Hephaestin (Heph), Mus musculus

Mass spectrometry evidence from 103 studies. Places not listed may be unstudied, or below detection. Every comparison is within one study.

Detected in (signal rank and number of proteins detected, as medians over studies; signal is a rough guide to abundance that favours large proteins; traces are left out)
* efferent mesenteric lymph  rank 110 of 350 (1 study)
* afferent mesenteric lymph  rank 110 of 330 (1 study)
* colon epithelium (Mus musculus with Citrobacter rodentium)  rank 730 of 6300 (1 study)
* blood myeloid cells  rank 720 of 6000 (1 study)
* colon epithelial cells  rank 780 of 5800 (4 studies, 520 to 960)
* intestinal epithelial cells  rank 910 of 7300 (1 study)
* ileum  rank 890 of 6100 (1 study)
* small intestine epithelium  rank 840 of 4200 (2 studies, 810 to 880)
* intestinal villus  rank 420 of 1000 (1 study)
* visceral adipose tissue  rank 1300 of 8700 (1 study)
* distal colon  rank 1100 of 6000 (1 study)
* small intestine  rank 1200 of 6000 (2 studies, 1100 to 1200)
* intestine  rank 1200 of 6000 (4 studies, 410 to 2100)
* proximal colon  rank 1200 of 5900 (1 study)
* blood plasma  rank 610 of 1400 (3 studies, 580 to 700)
* subcutaneous adipose tissue  rank 1500 of 8700 (1 study)
* cerebrospinal fluid  rank 780 of 1900 (3 studies, 630 to 790)
* jejunum  rank 1200 of 4500 (4 studies, 300 to 1800)
* cecum  rank 1200 of 4200 (1 study)
* large intestine  rank 1900 of 7300 (1 study)
* thalamus  rank 2100 of 8800 (1 study)
* ovary  rank 2000 of 6900 (2 studies, 1800 to 2100)
* full-grown oocytes  rank 1400 of 3200 (2 studies, 1300 to 1400)
* colonic mucus  rank 950 of 1500 (1 study)
* kidney tubules  rank 2300 of 6600 (1 study)
* oocytes  rank 1300 of 2000 (1 study)
* intestinal organoids  rank 1500 of 2700 (1 study)
* colon  rank 2300 of 6100 (6 studies, 1700 to 4400)
* kidney glomerulus  rank 3200 of 8800 (1 study)
* retina  rank 2500 of 5400 (6 studies, 1000 to 3900)
* epididymal white adipose tissue  rank 3000 of 6700 (2 studies, 2500 to 3600)
* hypothalamus  rank 3200 of 6300 (5 studies, 2100 to 3400)
* anterior presomitic mesoderm  rank 3500 of 7500 (1 study)
* posterior presomitic mesoderm  rank 3600 of 7400 (1 study)
* glomeruli  rank 4100 of 9700 (1 study)
* kidney  rank 3500 of 6800 (5 studies, 2000 to 4800)
* somites  rank 3700 of 7500 (1 study)
* liver sinusoidal endothelial cells  rank 3400 of 6500 (1 study)
* brown adipose tissue  rank 3800 of 7900 (1 study)
* colon (Mus musculus with Citrobacter rodentium)  rank 3000 of 4700 (1 study)
* cortex  rank 3600 of 6700 (1 study)
* gonadal adipose tissue  rank 3600 of 6400 (1 study)
* hippocampus  rank 3800 of 7300 (3 studies, 3400 to 4900)
* striatum  rank 4300 of 8300 (2 studies, 4100 to 4500)
* neural retina  rank 3800 of 6200 (2 studies, 3100 to 4600)
* embryo head  rank 4200 of 7400 (1 study)
* brain  rank 4200 of 6900 (12 studies, middle half 3300 to 4400)
* lung  rank 4300 of 6400 (6 studies, 2300 to 6200)
* subcutaneous white adipose tissue  rank 4600 of 7100 (2 studies, 4000 to 5200)
* cerebral cortex  rank 5200 of 8600 (1 study)

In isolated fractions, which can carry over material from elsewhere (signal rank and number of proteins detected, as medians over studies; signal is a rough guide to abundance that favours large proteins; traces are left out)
* intestine, integral membranes  rank 310 of 1900 (1 study)
* intestinal organoids, mitochondria  rank 720 of 2700 (1 study)

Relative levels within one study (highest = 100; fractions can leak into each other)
* brain 100, kidney 86, liver 53
* small intestine 100, large intestine 68, gonadal adipose tissue 26, subcutaneous white adipose tissue 21, down to kidney 12
* dorsal spinal cord 100, paw skin 42

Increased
* adenine-induced chronic kidney disease vs control diet, both vehicle-treated — tibial bone marrow of adult male C57BL/6JCrl mice — 1.7-fold (n=5)
* 4 weeks vs 1 week of age — brain of C57BL/6J mice — 2.3-fold (n=9)
* germ-free vs conventional microbiota — cecum of adult female C57BL/6J mice — 1.7-fold (n=7)
* oxaliplatin (50 uM, 48 h) vs vehicle — cultured dorsal root ganglion explants of adult wild-type mice — 1.6-fold (n=4)
* oxaliplatin (25 uM, 48 h) vs vehicle — cultured dorsal root ganglion explants of adult wild-type mice — 1.7-fold (n=4)
* high-fat diet-induced obesity vs chow-fed control — inguinal white adipose tissue of adult male C57BL/6J mice — 2.2-fold (n=5)
* differentiated enterocyte-like state (Wnt inhibition with IWP-2) vs crypt-like state (Wnt stimulation with CHIR99021) — mini-gut organoids grown from mouse Lgr5+ intestinal stem cells in Matrigel — 2-fold (n=3)
* differentiated (Wnt inhibition, IWP-2) vs crypt-like (Wnt stimulation, CHIR99021) — mini-gut organoids grown in Matrigel from mouse Lgr5+ intestinal stem cells — 2-fold (n=3)
* 4-OHT-induced Cdk8 deletion (Cdk8/19 knockout) vs ethanol vehicle — small intestinal organoids from VillinCreER T2 Cdk8 flox/flox Cdk19 knockout mice — 1.6-fold (n=3)
* hepatocyte-specific Atg7 knockout vs control — cytoplasmic fraction of livers from 3-month-old C57BL/6 mice — 5.4-fold
* hepatocyte Atg7 knockout with p62 S351A vs control — cytoplasmic fraction of livers from 3-month-old C57BL/6 mice — 3.4-fold
* postnatal day 15 vs day 10 — oocytes isolated from mouse ovaries — 6.3-fold (n=6)
* cligosiban vs vehicle gel, both with imiquimod — back skin of adult mice — 1.6-fold (n=6)
* glutamatergic neuron-specific Fbxo7 knockout vs wild type — synaptic membrane fraction from striatum of mice — 1.8-fold (n=3)
* high-fat diet vs control diet — subcutaneous white adipose tissue of adult male C57BL/6 mice — 2.2-fold (n=6)
* human aromatase overexpression (AROM+) vs wild type — testis of 11-month-old male mice — quantified only in AROM+ (n=3)

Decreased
* day 17 vs day 15 — amniotic fluid of mouse fetuses — 4.2-fold (n=3)
* day 17 vs day 11 — amniotic fluid of mouse fetuses — 3.7-fold (n=3)
* blastocyst vs full-grown oocyte — blastocysts from C57BL/6J female x PWK/PhJ male mice, cultured in vitro from 8-cell embryos vs full-grown oocytes of C57BL/6J female mice — quantified only in Full-grown oocyte (n=2)
* medium from Atg7 knockout adipocytes vs medium from wild type adipocytes, both on high-fat diet — medium conditioned for 24 h by gonadal white adipose tissue adipocytes from high-fat-diet-fed mice — 2.3-fold (n=4)
* wild-type Citrobacter rodentium infection vs uninfected — intestinal epithelial cells isolated from the colon of mice — 1.4-fold (n=2)
* 4 weeks vs 1 week of age — kidney of C57BL/6J mice — 3.1-fold (n=10)
* p62 T352A knock-in vs p62 wild type, both with hepatocyte Atg7 knockout — cytoplasmic fraction of livers from 3-month-old C57BL/6 mice — 6-fold
* 4F mini-oocytes (day 21) vs in vivo fully grown oocytes — oocyte-like cells (mini-oocytes) induced in culture from mouse embryonic stem cells vs fully grown oocytes collected from ovaries of mice — quantified only in In vivo oocytes (n=3)
* 8F mini-oocytes (day 21) vs in vivo fully grown oocytes — oocyte-like cells (mini-oocytes) induced in culture from mouse embryonic stem cells vs fully grown oocytes collected from ovaries of mice — quantified only in In vivo oocytes (n=3)
* postnatal day 21 vs day 15 — oocytes isolated from mouse ovaries — 1.9-fold (n=6)
* imiquimod with vehicle gel vs vehicle gel only — back skin of adult mice — 2.4-fold (n=6)
* cold (5 °C) vs thermoneutral (30 °C), 3 weeks — subcutaneous white adipose tissue of male C57BL/6J mice — 2.1-fold (n=5)

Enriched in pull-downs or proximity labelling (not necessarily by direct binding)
* astrocyte TurboID pull-down vs tdTomato control pull-down, both PBS-injected — streptavidin pull-downs of biotinylated proteins from cortex of adult mice with astrocyte-specific AAV expression — 8.5-fold (n=3)
* astrocyte TurboID pull-down vs tdTomato control pull-down, both LPS-injected — streptavidin pull-downs of biotinylated proteins from cortex of adult mice with astrocyte-specific AAV expression — 21-fold (n=3)
* astrocyte TurboID endfoot pull-down vs tdTomato control pull-down, both LPS-injected — streptavidin pull-downs of biotinylated proteins from isolated cortical blood vessels of adult mice with astrocyte-specific AAV expression — quantified only in TurboID LPS (n=3)

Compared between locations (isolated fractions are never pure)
* dorsal spinal cord vs dorsal root ganglia — Mus musculus — quantified only in Spinal cord (n=6)
* crypt region (Paneth cell-enriched) vs villi — laser-capture microdissected regions of mouse small intestine — 26-fold lower (n=3)
* villi vs crypts, both pair-fed — Mus musculus — 4.4-fold higher (n=7)
* liver vs brain — Mus musculus — 1.6-fold higher (n=2)
* liver vs brain — Mus musculus — 1.9-fold lower (n=2)
* epithelial cell-enriched fraction vs whole jejunum tissue — Mus musculus — 2.2-fold higher (n=9)

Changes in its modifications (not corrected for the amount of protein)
* S1144 phosphorylation (Q9Z0Z4): TrkC D240A;D242A knock-in vs wild type — hippocampus of 4-week-old mice — 1.4-fold higher (n=4)
* T76 phosphorylation (Q9Z0Z4): Ybx1 shRNA knockdown vs non-targeting shRNA — mouse Ba/F3 pro-B cells expressing JAK2 V617F — quantified only in shNT control (n=4)